BT_0909 – von Willebrand factor-like, type A in Bacteroides thetaiotaomicron

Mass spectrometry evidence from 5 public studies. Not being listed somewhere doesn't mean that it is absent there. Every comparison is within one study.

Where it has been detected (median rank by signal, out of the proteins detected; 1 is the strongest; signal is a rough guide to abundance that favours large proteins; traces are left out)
  cultured cells (Bacteroides thetaiotaomicron with Agathobacter rectalis)  no. 460 of 2000 (1 study)
  cultured cells  no. 540 of 1900 (4 studies, 440 to 710)

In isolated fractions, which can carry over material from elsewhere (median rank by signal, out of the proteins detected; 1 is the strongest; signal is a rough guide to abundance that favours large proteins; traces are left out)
  cultured cells, membranes  no. 110 of 3200 (1 study)